Nucleoside diphosphate kinase (NME2) in Macaca mulatta [F7H6X2]

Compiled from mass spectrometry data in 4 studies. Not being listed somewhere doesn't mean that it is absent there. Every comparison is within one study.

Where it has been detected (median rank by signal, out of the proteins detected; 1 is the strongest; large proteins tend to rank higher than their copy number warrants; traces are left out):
* pancreas [rank 56 of 5300 (1 study)]
* stomach [rank 77 of 6600 (1 study)]
* cecum [rank 83 of 6500 (1 study)]
* adrenal gland [rank 100 of 7100 (1 study)]
* hypothalamus [rank 94 of 6100 (1 study)]
* kidney [rank 94 of 5900 (1 study)]
* hippocampus [rank 95 of 5800 (1 study)]
* fallopian tube [rank 100 of 6400 (1 study)]
* duodenum [rank 99 of 5900 (1 study)]
* thymus [rank 120 of 6800 (1 study)]
* pituitary gland [rank 120 of 7200 (1 study)]
* superior temporal gyrus [rank 110 of 6000 (1 study)]
* ovary [rank 98 of 4400 (1 study)]
* supramarginal gyrus [rank 130 of 6200 (1 study)]
* frontal pole [rank 130 of 6000 (1 study)]
* spleen [rank 140 of 6400 (1 study)]
* thyroid gland [rank 150 of 5000 (1 study)]
* skin of back [rank 160 of 5300 (1 study)]
* ileocecum [rank 160 of 5300 (1 study)]
* carotid artery [rank 160 of 4500 (1 study)]
* aortic arch [rank 160 of 4800 (1 study)]
* uterus [rank 180 of 4800 (1 study)]
* lung [rank 210 of 6200 (1 study)]
* heart [rank 160 of 3300 (1 study)]
* entorhinal cortex [rank 100 of 1300 (1 study)]
* liver [rank 210 of 4900 (1 study)]
* femoral vein [rank 190 of 3300 (1 study)]
* seminal plasma [rank 130 of 1600 (1 study)]
* femoral artery [rank 200 of 3500 (1 study)]
* facial skin [rank 220 of 3400 (1 study)]
* dorsolateral prefrontal cortex [rank 130 of 1100 (1 study)]
* primary visual cortex [rank 140 of 1200 (1 study)]
* skeletal muscle [rank 200 of 2000 (1 study)]

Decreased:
* water-insoluble vs water-soluble fraction, young, in lens nucleus of female rhesus macaques: 16x (n=4)
* water-insoluble vs water-soluble fraction, old, in lens nucleus of female rhesus macaques: 4x (n=4)